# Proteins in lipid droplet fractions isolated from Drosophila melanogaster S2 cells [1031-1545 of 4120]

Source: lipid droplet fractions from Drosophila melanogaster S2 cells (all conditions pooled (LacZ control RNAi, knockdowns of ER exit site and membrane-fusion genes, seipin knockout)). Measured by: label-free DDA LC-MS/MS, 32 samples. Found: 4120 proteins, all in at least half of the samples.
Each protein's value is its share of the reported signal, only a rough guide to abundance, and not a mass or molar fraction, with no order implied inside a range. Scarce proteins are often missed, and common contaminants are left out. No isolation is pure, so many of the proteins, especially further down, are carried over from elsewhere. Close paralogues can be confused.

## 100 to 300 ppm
Tyrosine-protein kinase Abl (Abl); Adenosylhomocysteinase-like 1 (AhcyL1); Annexin B11 (AnxB11); ATP synthase-coupling factor 6, mitochondrial (ATPsynCF6); Exostosin-3 (botv); Integrator complex assembly factor Brat1 (Brat1); CG10565, isoform A (CG10565); CG17292, isoform A (CG17292); CG3907, isoform A (CG3907); Uncharacterized protein, isoform A (cg7903); Zinc finger CCCH domain-containing protein 15 homolog (CG8635); CG8963, isoform A (CG8963); Chromosomal protein D1 (D1); Dilute class unconventional myosin, isoform A (didum); GH22341p (Dmel\CG13603); LD11371p (Dmel\CG7222).
DnaJ protein homolog 1 (DnaJ-1); CG4199, isoform B (EG:22E5.5); Elongator complex protein 4 (Elp4); Very-long-chain (3R)-3-hydroxyacyl-CoA dehydratase (Hacd1); Peptidase M3A/M3B catalytic domain-containing protein (Mipep); MOB kinase activator-like 3 (Mob3); Myopic (mop); phosphatidylinositol-3,5-bisphosphate 3-phosphatase (Mtmr6); NADH dehydrogenase (Ubiquinone) 13 kDa B subunit (ND-13B); Opossum, isoform B (opm); CG8844 protein (Pdsw); QKR58E-3 (qkr58E-3); Rab21, isoform C (Rab21); FI07418p (Rab39); Spastin (spas); ATP-dependent RNA helicase SUV3 homolog, mitochondrial (Suv3).
Trehalose transporter 1 (Tret1); Ubiquitin-conjugating enzyme E2-22 kDa (Ubc4); Courtless (Ubc7); CG42533, isoform I (Ziz).

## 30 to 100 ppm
ATP-binding cassette sub-family D member 1 (Abcd1); ATP-dependent RNA helicase abstrakt (abs); Acinus, isoform A (Acn); Acyl-coenzyme A oxidase 1 (Acox1); Putative apoptosis-inducing factor 1, mitochondrial (AIF); Aladin (Aladin); Alicorn (alc); Apoptosis-linked gene-2, isoform C (Alg-2); UDP-N-acetylglucosamine transferase subunit ALG13 (Alg13); Dolichyl-P-Man:Man5GlcNAc2-PP-dolichol alpha-1,3-mannosyltransferase Alg3 (Alg3); UDP-N-acetylglucosamine--dolichyl-phosphate N-acetylglucosaminephosphotransferase (Alg7); COP9 signalosome complex subunit 2 (alien); Adaptor protein complex 1, mu subunit (AP-1mu); AP-2sigma (AP-2sigma); Apolipoprotein lipid transfer particle (Apoltp); Electrogenic aspartate/glutamate antiporter Aralar, mitochondrial (Aralar); Arouser, isoform C (aru); Protein abnormal spindle (asp); Autophagy-specific gene 18, isoform D (Atg18a); Protein aubergine (aub); Aurora kinase B (aurB); Brahma-associated protein of 60 kDa (Bap60); BcDNA.LD23634 (BcDNA.LD23634); Probable malonyl-CoA-acyl carrier protein transacylase, mitochondrial (beg); Spectrin beta chain (beta-Spec); Tubulin beta-3 chain (betaTub60D); Bax inhibitor 1 (BI-1); bip2.
Brf, isoform A (Brf); Stress-activated protein kinase JNK (bsk); C12.2, isoform A (c12.2); Chromatin assembly factor 1 p55 subunit (Caf1-55); Condensin complex subunit 1 (Cap-D2); Protein catecholamines up (Catsup); RNA-binding protein cabeza (caz); Cyclin-dependent kinase 7 (Cdk7); Phosphatidate cytidylyltransferase, photoreceptor-specific (Cds); CG16708, isoform A (Cerk); CG10077, isoform A (CG10077); CG10103, isoform B (CG10103); CG10347, isoform A (CG10347); CG1041, isoform B (CG1041); CG10602, isoform B (CG10602); CG10732, isoform A (CG10732); Thioredoxin-related transmembrane protein 2 homolog (CG11007); CG11961, isoform A (CG11961); Neuferricin homolog (CG12056); LD21545p (cg12129); CG12213, isoform B (CG12213-RB); Protein FAM50 homolog (CG12259); CG12576, isoform A (CG12576); CG12702, isoform A (CG12702-RA); CG13124, isoform A (CG13124); CG13366, isoform B (CG13366-RB); CG13551, isoform C (CG13551); CG42674, isoform E (CG13811).
Palmitoyltransferase (CG1407); CG14232, isoform A (CG14232); CG14997, isoform A (CG14997); LD05244p (cg15011); CG15117, isoform A (CG15117-RB); Oxysterol-binding protein (CG1513-RA); Pyruvate carboxylase (CG1516); CG1597, isoform B (CG1597); CG17078, isoform B (CG17078-RA); CG1902, isoform A (CG1902); CG1970, isoform A (CG1970-RA); CG2118, isoform A (CG2118); CG31619, isoform A (CG2131); eEF1A lysine and N-terminal methyltransferase homolog (CG2614); CG2807, isoform A (CG2807); ADP-ribosylarginine hydrolase CG2909 (CG2909); CG2990, isoform C (CG2990-RB); CG30122, isoform D (CG30122); CG30193, isoform A (CG30190); CG3164, isoform B (CG3164); CG31678, isoform B (CG31678); CG3192, isoform A (CG3192-RA); NFU1 iron-sulfur cluster scaffold homolog, mitochondrial (CG32500); CG32803, isoform D (CG32803); CG34408, isoform B (CG34408-RA); CG34417, isoform L (CG34417); CG3662, isoform B (CG3662); CG3689, isoform C (CG3689).
CG3842, isoform A (CG3842-RA); CG3884, isoform B (CG3884-RB); CG42394, isoform A (CG42394); CG4266, isoform A (CG4266); MPN domain-containing protein CG4751 (CG4751); CG4853, isoform A (CG4853-RA); Uncharacterized protein CG4951 (CG4951); Probable trafficking protein particle complex subunit 13 homolog (CG4953); Ubiquitin thioesterase otubain-like (CG4968); CG5004, isoform A (CG5004-RA); CG5028, isoform C (CG5028-RC); CG32066, isoform B (CG6491); CG6686, isoform B (CG6686); CG7071, isoform A (CG7071); CG7192, isoform A (CG7192); Cyclic GMP-AMP synthase-like protein (CG7194); CG7519, isoform B (CG7519); CG7627, isoform A (CG7627-RA); SAM50-like protein CG7639 (CG7639); CG7945, isoform A (CG7945); CG7971, isoform F (CG7971); LMBR1 domain-containing protein 2 homolog (CG8135); Dymeclin (CG8230); Probable phosphorylase b kinase regulatory subunit beta (CG8475); CG8478, isoform B (CG8478); CG8841, isoform A (CG8841); Proteasome-associated protein ECM29 homolog (CG8858); CG9641, isoform A (CG9641).
CG9706, isoform A (CG9706-RA); Chromodomain-helicase-DNA-binding protein 1 (Chd1); CHKov1, isoform F (CHKov1); Charged multivesicular body protein 2b (CHMP2B); Chromator, isoform A (Chro); Probable cytosolic iron-sulfur protein assembly protein Ciao1 (Ciao1); Connector of kinase to AP-1, isoform G (Cka); Ribosome quality control complex subunit NEMF homolog (Clbn); Restin homolog (CLIP-190); Titin (clone 1.14); Cap-specific mRNA (nucleoside-2'-O-)-methyltransferase 1 (Cmtr1); Centrosomin (cnn); Conserved oligomeric Golgi complex subunit 6 (Cog6); Coilin (coil); Coenzyme Q8 (Coq8); Cytochrome c oxidase subunit VIb, isoform B (CoVIb); Cytochrome c oxidase subunit 7A, mitochondrial (COX7A); Centrosome-associated zinc finger protein Cp190 (Cp190); Cp309, isoform N (cp309); Cleavage and polyadenylation specificity factor subunit 1 (Cpsf160); COP9 signalosome complex subunit 3 (CSN3); COP9 signalosome complex subunit 6 (CSN6); Chromosome transmission fidelity 4 (Ctf4); Cathepsin B1, isoform B (CtsB1); Cullin-3, isoform F (Cul3); Cullin-5 (Cul5); G2/mitotic-specific cyclin-B (CycB); Peptidyl-prolyl cis-trans isomerase (Cyp1).
DDRGK domain-containing protein 1 (Ddrgk1); ATP-dependent RNA helicase Ddx1 (Ddx1); Derlin (Der-2); Dystroglycan, isoform B (Dg); Augmin complex subunit dgt3 (dgt3); Dihydroxyacetone phosphate acyltransferase (Dhap-at); Dihydroorotate dehydrogenase (quinone), mitochondrial (Dhod); Dikar, isoform C (dikar); Solute carrier family 12 member 9 (Dmel\CG10413); GH12965p (Dmel\CG11127); CG12909 protein (Dmel\CG12909); RE35255p (Dmel\CG14646); GH12359p (Dmel\CG16953); ATP-binding cassette sub-family F member 1 (Dmel\CG1703); Histidine protein methyltransferase 1 homolog (Dmel\CG17219); Mitochondrial 2-oxoglutarate/malate carrier protein (Dmel\CG1907); RH72958p (Dmel\CG2076); Serine/threonine-protein kinase RIO3 (Dmel\CG3008); Uncharacterized protein, isoform A (Dmel\CG30392); RH07106p (Dmel\CG3061); IP10876p (Dmel\CG31370); BcDNA.GH07269 (Dmel\CG31705); Immediate early response 3-interacting protein 1 (Dmel\CG32069); FI05338p (Dmel\CG33116); HDC05827 (Dmel\CG34228); Isochorismatase domain-containing protein 1 (Dmel\CG3663); Protein YIPF (Dmel\CG4645); MTOR-associated protein MEAK7 (Dmel\CG5149).
Apyrase (Dmel\CG5276); GEO08987p1 (Dmel\CG5323); Protein VAC14 homolog (Dmel\CG5608); Luciferin 4-monooxygenase (Dmel\CG6178); AT03632p (Dmel\CG6310); LD28817p (Dmel\CG6962); Adipose-secreted signaling protein (Dmel\CG6983); DnaJ homolog subfamily B member 9 (Dmel\CG7133); LD12115p (Dmel\CG7289); Transmembrane protein 192 (Dmel\CG7523); LD42916p (Dmel\CG7806); LD07988p (Dmel\CG8578); DNA ligase 1 (DNAlig1); Doppelganger von brummer (dob); Vacuolar protein sorting-associated protein 18 homolog (dor); Dipeptidyl peptidase 3 (DppIII); DNA replication-related element factor, isoform A (Dref); Dual specificity mitogen-activated protein kinase kinase dSOR1 (Dsor1); Nucleosome-remodeling factor subunit NURF301 (E(bx)); F-box-like/WD repeat-containing protein ebi (ebi); CG14812, isoform A (EG:131F2.3); Tumor necrosis factor family member eiger (egr); Eukaryotic translation initiation factor 2A (eIF2A); Eukaryotic translation initiation factor 2D (eIF2D); Eukaryotic translation initiation factor 4G2 (eIF4G2); Elongin B (EloB); Elongator complex protein 3 (Elp3); Elongator complex protein 5 (Elp5).
ER membrane protein complex subunit 4 (EMC4); Membrane magnesium transporter (EMC5); ER membrane protein complex subunit 6 (EMC6); Endonuclease G inhibitor, isoform A (EndoGI); CG13397, isoform A (ESTS:172F5T); CG6643, isoform A (Esyt2); Exocyst complex component 7 (Exo70); CG6783, isoform B (fabp); Probable beta-hexosaminidase fdl (fdl); Flap endonuclease 1 (Fen1); Acyl-coenzyme A diphosphatase FITM2 (Fitm2); Peptidyl-prolyl cis-trans isomerase Fkbp12 (Fkbp12); FK506-binding protein 59 (Fkbp59); Farnesyl pyrophosphate synthase (Fpps); ascorbate ferrireductase (transmembrane) (frag7); Membrane-bound acylglycerophosphatidylinositol O-acyltransferase frj (frj); Protein furry (fry); Serine/threonine-protein kinase fused (fu); fumarate hydratase (Fum1); Conserved oligomeric Golgi complex subunit 5 (fws); G protein alpha o subunit (Galphao); G protein alpha s subunit (Galphas); GapcenA, isoform B (GAPcenA); Glyceraldehyde-3-phosphate dehydrogenase 1 (Gapdh1/Gapdh2); H/ACA ribonucleoprotein complex subunit 1 (Gar1); non-specific serine/threonine protein kinase (gish); Galactosylgalactosylxylosylprotein 3-beta-glucuronosyltransferase I (GlcAT-I); GM130, isoform B (GM130).
Replication factor C subunit 1 (Gnf1); Probable glucosamine 6-phosphate N-acetyltransferase (Gnpnat); Golgin-84 (Golgin84); Golgi SNAP receptor complex member 1 (Gos28); Glycerol-3-phosphate dehydrogenase (Gpo1); G protein-coupled receptor kinase 1 (Gprk1); Gamma-tubulin complex component 2 homolog (Grip84); Protein groucho (gro); Glutathione S transferase E6 (GstE6); Glutathione S transferase T2 (GstT2); Glutathione S transferase T3, isoform A (GstT3); GIGYF family protein Gyf (Gyf); Protein HBS1 (HBS1); Histone deacetylase HDAC1 (HDAC1); UbiA prenyltransferase domain-containing protein 1 homolog (heix); Dual specificity mitogen-activated protein kinase kinase hemipterous (hep); Poly(U)-binding-splicing factor hfp (hfp); 3-hydroxyisobutyrate dehydrogenase, mitochondrial (Hibadh); NHP2-like protein 1 homolog (hoip); Heterogeneous nuclear ribonucleoprotein A1 (Hrb98DE); Heat shock protein 68 (Hsp68); FI14118p (HSPC300); Icarus (ics); Chitinase-like protein Idgf3 (Idgf3); Isocitrate dehydrogenase (Idh); Interferon-related developmental regulator 1 (Ifrd1); Inner centromere protein (Incenp); Zinc finger protein indra (indra).
Immune response deficient 1, isoform A (ird1); Inositol 1,4,5-trisphosphate receptor (Itpr); Jetboil (jtb); Karl, isoform A (Karl); E3 ubiquitin-protein transferase MAEA (Kaz); ER lumen protein-retaining receptor (KdelR); Lysine-specific demethylase 5 (Kdm5); EG:BACR25B3.9 protein (Klp3A); CG3287, isoform B (koi); RNA cytidine acetyltransferase (l(1)G0020); Lethal (1) G0232, isoform G (l(1)G0232); Lethal (3) 03670 (l(3)03670); Lethal (3) neo18, isoform A (l(3)neo18); Phosphatidylinositol-binding clathrin assembly protein LAP (lap); RNA-binding protein lark (lark); Lamin-B receptor (LBR); Longitudinals lacking protein, isoforms F/I/K/T (lola); CG8709, isoform B (Lpin); LDL receptor protein 1, isoform G (LRP1); E3 ubiquitin-protein ligase listerin (Ltn1); Mitotic spindle assembly checkpoint protein MAD2A (mad2); MAP kinase-activated protein kinase 2 (MAPk-Ak2); Transmembrane GTPase Marf (Marf); MOB kinase activator-like 1 (mats); Nuclear pore complex protein Nup88 (mbo); DNA replication licensing factor Mcm2 (Mcm2); Enoyl-[acyl-carrier-protein] reductase, mitochondrial (Mecr); Mekk1, isoform B (Mekk1).
Neu3, isoform D (Meltrin); GH17155p (Mettl9); Mitoferrin (mfrn); CG15094, isoform A (MFS15); Mitochondrial import receptor subunit TOM22 homolog (mge); MICOS complex subunit (Mic26-27); GATOR2 complex protein Mio (mio); FI07208p (miple2); FI02878p (mPges2); Mitochondrial-processing peptidase subunit alpha (Mppa); Mitochondrial inner membrane protein Mpv17 (Mpv17); GM03767p (mRpL12); Serine/threonine-protein kinase mTor (mTor); Microsomal triacylglycerol transfer protein (Mtp); Serine/threonine-protein phosphatase PP2A (mts); Mushroom body defect, isoform J (mud); Unconventional myosin IC (Myo61F); Protein SDA1 homolog (Mys45A); Nascent polypeptide-associated complex subunit alpha (Nacalpha); Pre-mRNA-splicing factor CWC22 homolog (ncm); NADH dehydrogenase [ubiquinone] iron-sulfur protein 3, mitochondrial (ND-30); NADH dehydrogenase [ubiquinone] 1 beta subcomplex subunit 4 (ND-B15); NADH dehydrogenase [ubiquinone] 1 beta subcomplex subunit 9 (ND-B22); Neb-cGP, isoform A (Neb-cGP); GH12715p (Nmda1); Nucleolar GTP-binding protein 1 (Non1); Serine/threonine-protein kinase Smg1 (nonC); H/ACA ribonucleoprotein complex subunit 4 (Nop60B).
Niemann-Pick type C-1a, isoform A (Npc1a); Sodium/potassium-transporting ATPase subunit beta-2 (nrv2); Guanine nucleotide-binding protein-like 3 homolog (Ns1); MIP14975p (Ntf-2); BcDNA.GH11023 (Nulp1); Nuclear pore complex protein Nup153 (Nup153); Nucleoporin seh1 (Nup44A); Probable nucleoporin Nup54 (Nup54); Nuclear pore complex protein Nup98-Nup96 (Nup98-96); Organic cation transporter-like protein (Orct2); Guanylate kinase (oya); Adherens junction protein p120, isoform B (p120ctn); P24-related-1, isoform A (p24-1); Serine/threonine-protein kinase Pak (Pak); Kinesin-like protein (pav); LD24646p (pch2); Pyruvate dehydrogenase E1 component subunit alpha (Pdha1); Pyruvate dehydrogenase E1 component subunit beta, mitochondrial (Pdhb); Precocious dissociation of sisters 5, isoform A (pds5); Eukaryotic translation initiation factor 2-alpha kinase (PEK); Protein peste (pes); EG:63B12.5 protein (Pex5); Serine/threonine-protein phosphatase Pgam5, mitochondrial (Pgam5); Polypeptide N-acetylgalactosaminyltransferase 5 (Pgant5); DNA damage-binding protein 1 (pic); Putative GPI-anchor transamidase (PIG-K); LD37974p (PIG-U); FI03282p (pkaap).
Serine/threonine-protein kinase N (Pkn); Serine/threonine-protein kinase pelle (pll); Transmembrane protein 11 homolog, mitochondrial (Pmi); DNA polymerase epsilon catalytic subunit 1 (PolE1); Protoporphyrinogen oxidase (Ppox); GH11727p (PPP1R15); Proteasome subunit alpha type-6 (Prosalpha1); Pre-mRNA-processing factor 39 (Prp39); Pre-mRNA-processing factor 6 (Prp6); Peroxiredoxin-5 (Prx5); CG7215, isoform A (Prx5-RA); RNA-binding protein Pasilla (ps); LD35640p (Psi); Presenilin homolog (Psn); PDGF-and VEGF-related factor 2 (Pvf2); GH05812p (qkr58E-1); Ras-related protein Rab-30 (Rab30); RE70650p (RabX6); Ras-related protein Rac2 (Rac2); Protein Rae1 (Rae1); LD37257p (RAF2); GH04846p (RagA-B); GTP-binding nuclear protein Ran (Ran); Ran-binding protein 16 (Ranbp16); RNA-binding protein 1 (Rbp1); Protein ref(2)P (ref(2)P); DNA repair protein Rev1 (Rev1); Rho GTPase-activating protein 92B (RhoGAP92B).
Chaperone Ric-8 (ric8a); Rab11 interacting protein, isoform A (Rip11); Rho-associated protein kinase (Rok); Ubiquitin-ribosomal protein eL40 fusion protein (RpL40); 26S proteasome non-ATPase regulatory subunit 1 (Rpn2); Probable 26S proteasome non-ATPase regulatory subunit 3 (Rpn3); GH11341p (Rpn5); 26S proteasome non-ATPase regulatory subunit 11 (Rpn6); 26S proteasome non-ATPase regulatory subunit 6 (Rpn7); 26S proteasome non-ATPase regulatory subunit 7 (Rpn8); 26S proteasome regulatory complex subunit p39A (Rpn9); 26S proteasome regulatory complex subunit p48A (Rpt3); 26S proteasome regulatory complex subunit p50 (Rpt5); Recombination repair protein 1 (Rrp1); RNA-splicing ligase RtcB homolog (RtcB); Ribosomal protein S6 kinase (S6k); Synapse-associated protein of 47 kDa (Sap47); Zinc finger FYVE domain-containing protein (Sara); Phospholipid scramblase (scramb2); Exocyst complex component 6 (Sec15); IP18173p (Sec20); Exocyst complex component 2 (Sec5); Protein transport protein Sec61 gamma-2 subunit (Sec61gamma/SEC61G1); Sec71, isoform B (Sec71); Septin-1 (Septin1); Septin-2 (Septin2); Polycomb protein Sfmbt (Sfmbt); Sorting nexin (SH3PX1).
Schnurri, isoform A (shn); E3 ubiquitin-protein ligase HRD1 (sip3); Serine--tRNA synthetase-like protein Slimp (Slimp); Mitogen-activated protein kinase kinase kinase (slpr); Structural maintenance of chromosomes protein (SMC1); Small nuclear ribonucleoprotein Sm D3 (SmD3); Probable small nuclear ribonucleoprotein E (SmE); Smrter, isoform D (Smr); LD22662p (SNF4Agamma); U1 small nuclear ribonucleoprotein 70 kDa (snRNP-U1-70K); Probable small nuclear ribonucleoprotein G (SNRPG); LD31582p (sowah); RNA polymerase II-associated protein 3 (spag); Signal peptidase complex subunit 1 (Spase12); CG31048, isoform C (spg); Phenoloxidase-activating factor 2 (Sph35); Spinophilin, isoform F (Spn); Transcription elongation factor SPT5 (Spt5); Transcription elongation factor SPT6 (Spt6); Uncharacterized protein, isoform A (Srg3); LP03547p (Srlp); LD29830p (Srp54); SRPK, isoform A (SRPK); Succinate-semialdehyde dehydrogenase (Ssadh); Protein stunted (sun); Cytoplasmic dynein 1 intermediate chain (sw); LD27581p (Syx13); Syntaxin-18 (Syx18).
Syntaxin-1A (Syx1A); Transcription initiation factor TFIID subunit 6 (Taf6); Transport and Golgi organization protein 11 (Tango11); Pleiotropic regulator 1 (Tango4); Translationally-controlled tumor protein homolog (Tctp); Teneurin-m (Ten-m); LD40493p (TFAM); tRNA (32-2'-O)-methyltransferase regulator THADA (THADA); THO complex subunit 2 (tho2); LD10456p (Tif-IA); Mitochondrial import inner membrane translocase subunit TIM14 (Tim14); Mitochondrial import inner membrane translocase subunit Tim8 (Tim8); Mitochondrial import inner membrane translocase subunit Tim9 (Tim9a); Timeout (timeout); Tousled-like kinase, isoform B (tlk); Mechanosensitive cation channel Tmem63 (Tmem63); LD34461p (Tom20); Mitochondrial import receptor subunit TOM40 homolog 1 (Tom40); GEO13367p1 (Tom6); DNA topoisomerase 1 (Top1); DNA topoisomerase 3-beta (Top3beta); Tripeptidyl-peptidase 2 (TppII); Serine/threonine-protein kinase tricornered (trc); Trafficking protein particle complex subunit (Trs23); Trafficking protein particle complex subunit 5 (Trs31); Thioredoxin-2 (Trx2); Thioredoxin reductase 1, mitochondrial (Trxr1); Tetraspanin (Tsp42Ed).
LD23303p (tst); Telo2 interacting protein 1 (Tti1); Mitochondrial import inner membrane translocase subunit TIM50-C (ttm50); Tumbleweed (tum); poly(A)-specific ribonuclease (twin); AT08565p (Txl); Twenty-four, isoform B (tyf); Ubiquitin carboxyl-terminal hydrolase (Uch); GH15225p (Ulp1); Protein unc-50 homolog (Unc50); Ubiquitin carboxyl-terminal hydrolase 7 (Usp7); Vesicle-associated membrane protein 7 (Vamp7); GH13542p (vap); V-type proton ATPase subunit G (Vha13); V-type proton ATPase subunit F 1 (Vha14-1); GH02216p (vir-1); Intermembrane lipid transfer protein Vps13D (Vps13D); Vacuolar protein sorting-associated protein 16 homolog (Vps16A); RH72336p (Vps2); Vacuolar protein sorting-associated protein 29 (Vps29); Vacuolar protein-sorting-associated protein 36 (Vps36); Vacuolar protein sorting-associated protein 53 homolog (Vps53); Vacuolar protein sorting-associated protein VTA1 homolog (Vta1); LD27967p (Vti1a); Protein wntless (wls); AT11343p (Wrb); WW domain-containing oxidoreductase (Wwox); YTH domain-containing family protein (Ythdf).
PDZ and LIM domain protein Zasp (Zasp52); Zinc-finger protein at 72D, isoform B (Zn72D); LD22804p (ZnT63C).